# MBNL3, Muscleblind like splicing regulator 3, Gallus gallus

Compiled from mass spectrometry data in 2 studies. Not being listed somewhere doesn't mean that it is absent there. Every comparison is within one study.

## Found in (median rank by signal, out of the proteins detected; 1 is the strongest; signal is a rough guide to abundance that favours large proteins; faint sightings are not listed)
• brain — rank 2400 of 6300 (1 study)
• DT40 cells — rank 2500 of 4100 (1 study)

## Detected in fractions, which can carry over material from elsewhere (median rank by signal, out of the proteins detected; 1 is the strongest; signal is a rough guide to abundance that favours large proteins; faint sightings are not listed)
• DT40 cells, chromatin — rank 1500 of 5700 (1 study)